Title: Macaca fascicularis SYAP1 – Synapse associated protein 1

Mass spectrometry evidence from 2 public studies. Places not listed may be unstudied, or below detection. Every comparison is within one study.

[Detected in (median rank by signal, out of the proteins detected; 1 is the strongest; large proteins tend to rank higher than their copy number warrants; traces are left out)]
* spinal cord; rank 3000 of 5200 (1 study)
* cerebral cortex; rank 3300 of 5300 (1 study)

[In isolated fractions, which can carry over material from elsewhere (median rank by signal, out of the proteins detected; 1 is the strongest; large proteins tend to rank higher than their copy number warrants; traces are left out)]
* cerebral cortex, synaptosomes; rank 2200 of 7900 (1 study)